**Xirp2 – Xin actin-binding repeat-containing protein 2 in Mus musculus**

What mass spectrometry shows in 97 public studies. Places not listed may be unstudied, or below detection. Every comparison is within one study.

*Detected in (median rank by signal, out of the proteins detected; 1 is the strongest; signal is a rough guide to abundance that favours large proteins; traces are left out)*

- diaphragm	rank 54 of 6100 (1 study)
- olfactory bulb	rank 250 of 3600 (1 study)
- flexor digitorum brevis muscle	rank 220 of 1700 (1 study)
- muscle	rank 480 of 3500 (1 study)
- muscle-tendon junction	rank 560 of 3400 (1 study)
- nucleus pulposus	rank 700 of 4300 (1 study)
- small intestine	rank 960 of 6900 (1 study)
- gonadal white adipocytes	rank 1100 of 7600 (1 study)
- IMG microglial cells	rank 1100 of 8100 (1 study)
- tendon	rank 850 of 3600 (1 study)
- left ventricle	rank 970 of 4700 (4 studies, 220 to 2000)
- heart left ventricle	rank 1000 of 5100 (2 studies, 190 to 1800)
- skeletal muscle	rank 920 of 3700 (11 studies, middle half 690 to 1700)
- cortical GFP-negative cells	rank 1000 of 3900 (2 studies, 580 to 1500)
- adipose tissue	rank 1400 of 6500 (1 study)
- soleus muscle	rank 1200 of 4800 (5 studies, 360 to 1500)
- frontal cortex	rank 1100 of 4200 (1 study)
- kidney (Mus musculus with Mouse kidney parvovirus)	rank 810 of 2100 (1 study)
- extensor digitorum longus muscle	rank 1100 of 3400 (2 studies, 370 to 1700)
- quadriceps muscle	rank 1000 of 3100 (3 studies, 530 to 1700)
- heart	rank 1300 of 4200 (20 studies, middle half 710 to 2300)
- skeletal muscle fibers	rank 880 of 1700 (2 studies, 470 to 1300)
- RAW264.7 cells (Mus musculus with Streptococcus suis)	rank 1200 of 2800 (1 study)
- gastrocnemius muscle	rank 1400 of 3400 (5 studies, 510 to 1800)
- glomerulus	rank 2000 of 7200 (2 studies, 800 to 3300)
- cardiomyocytes	rank 1800 of 5800 (2 studies, 320 to 3400)
- tibialis anterior muscle	rank 1300 of 2400 (2 studies, 570 to 2100)
- right ventricle	rank 1900 of 4900 (3 studies, 270 to 3300)
- cortex	rank 2400 of 5400 (2 studies, 1900 to 2900)
- primary myoblasts	rank 2100 of 4100 (1 study)
- left atrium	rank 2400 of 5300 (2 studies, 1600 to 3100)
- tenocytes	rank 2600 of 6200 (1 study)
- right atrium	rank 2500 of 5500 (2 studies, 2200 to 2800)
- hippocampus	rank 2500 of 5200 (4 studies, 1800 to 3100)
- heart infarct border zone	rank 1900 of 2900 (1 study)
- spleen	rank 3200 of 8400 (2 studies, 1500 to 5000)
- paw skin	rank 3400 of 6900 (2 studies, 2600 to 4200)
- lung	rank 3800 of 7400 (2 studies, 1500 to 6100)
- NIH-3T3 cells	rank 3500 of 5700 (1 study)
- stomach	rank 4300 of 8000 (2 studies, 3400 to 5200)
- kidney tubules	rank 4000 of 6600 (1 study)
- striatum	rank 4900 of 7800 (1 study)
- colon	rank 5400 of 9400 (2 studies, 4900 to 5900)
- thoracic aorta	rank 5000 of 7900 (1 study)

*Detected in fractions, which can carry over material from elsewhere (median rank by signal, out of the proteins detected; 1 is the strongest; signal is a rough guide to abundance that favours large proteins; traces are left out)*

- skeletal muscle, insoluble fraction	rank 100 of 1800 (1 study)
- hippocampus, synaptic membranes	rank 200 of 2900 (1 study)
- prefrontal cortex, synaptic membranes	rank 230 of 3100 (1 study)
- heart, decellularized extracellular matrix	rank 220 of 2600 (1 study)
- striatum, synaptic membranes	rank 240 of 3000 (1 study)
- cerebellum, synaptic membranes	rank 270 of 3000 (1 study)
- gonadal white adipocytes, culture medium	rank 1100 of 6900 (1 study)
- heart left ventricle, soluble fraction	rank 1200 of 5500 (1 study)

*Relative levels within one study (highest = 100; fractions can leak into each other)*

- paw skin 100
- fractions of neural stem cells: nucleus 100, cytosol 56, whole 37

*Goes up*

- anti-CD40 + IL-4 (40 h) vs naive — B cells purified from lymph nodes of adult C57BL/6 mice — quantified only in CD40 + IL-4 (n=3)
- Bud23 knockout (Mck-Cre) vs Cre-negative littermate control — hearts of 26-day-old Bud23 fl/fl mice — 130× (n=3)
- cardiac-specific Cox10 knockout vs wild type — heart of young mice — 4.4× (n=5)
- transverse aortic constriction (7 days) vs sham surgery (7 days) — heart tissue of adult mice — 2.6× (n=4)
- AAV wild-type Rbm20 vs PBS, in wild-type mice — hearts of mice — 3× (n=4)
- Rbm20-R636Q homozygous (DCM) vs wild type, both given PBS — hearts of mice — 3× (n=4)
- desmin knock-out vs wild type — left ventricular cardiac tissue of six-month-old mice — 6.6× (n=5)
- Rbm20 P635L knock-in vs wild type — NP-40 soluble fraction of left ventricles of 14-17 week old mice — 1.7× (n=6)
- Rbm20 R636Q knock-in vs wild type — NP-40 soluble fraction of left ventricles of 14-17 week old mice — 1.8× (n=6)
- Rbm20 knockout vs wild type — NP-40 soluble fraction of left ventricles of 14-17 week old mice — 1.6× (n=4)
- 4 weeks vs 1 week of age — kidney of C57BL/6J mice — 14× (n=10)
- postnatal day 5 vs day 2 — oocytes isolated from mouse ovaries — 5× (n=6)
- ERK inhibitor (24 h) vs DMSO — primary myoblasts isolated from mouse gastrocnemius muscle and expanded in culture — 5.9× (n=3)
- Pkp2 conditional knockout vs control — right ventricle of mice — 1.4× (n=5)
- high-fat diet, L-NAME and chronic hypoxia vs standard chow diet — right ventricle of adult mice — 1.6× (n=4)
- chronic hypoxia vs standard chow diet (normoxia) — right ventricle of adult mice — 1.6× (n=4)
- homozygous R349P desmin knock-in vs wild type, type I fibers — laser-microdissected type I fibers of soleus and tibialis anterior muscle from mice — 5.2× (n=3)
- exercise training vs sedentary — triceps muscle of mice — 1.8× (n=5)
- old (20 months) vs young (3 months) — ventricular septum of male C57BL/6J mice — 1.5× (n=5)

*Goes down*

- geriatric vs young, both with control GFP adenovirus — muscle stem cells from geriatric mice, cultured for 72 h vs muscle stem cells from young mice, cultured for 72 h — 16× (n=3)
- liver-specific Lonp1 knockout vs wild type — liver of mice — 2.7× (n=3)

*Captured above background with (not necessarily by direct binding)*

- neurofascin-155-TurboID proximity labelling vs no-TurboID control — streptavidin pull-downs from sternocleidomastoid muscle of biotin-injected mice — quantified only in Nfasc-TurboID (n=2)

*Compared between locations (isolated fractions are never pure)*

- left atrium vs left ventricle — heart tissue of mice — 2.4× higher (n=3)
- nucleus vs whole cell input — mouse neural stem cells — 2.7× higher (n=4)
- nucleus vs cytosol — mouse neural stem cells — 1.8× higher (n=4)

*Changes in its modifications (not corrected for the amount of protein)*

- S1212 phosphorylation (Q4U4S6): ErbB2 knock-in with ERRα knockout vs wild type — hearts of 15-week-old male FVB mice — 2.7× higher (n=5)
- S815 phosphorylation (Q4U4S6): ErbB2 knock-in with ERRα knockout vs wild type — hearts of 15-week-old male FVB mice — quantified only in KI:KO (n=5)
- T1409 phosphorylation (Q4U4S6): Fgfr2 lacking exon 18 overexpression vs GFP — mouse NMuMG mammary epithelial cells stably expressing the indicated construct — 2.2× lower (n=4)
- T1409 phosphorylation (Q4U4S6): Fgfr2 lacking exon 18 vs full-length Fgfr2 — mouse NMuMG mammary epithelial cells stably expressing the indicated construct — 2× lower (n=4)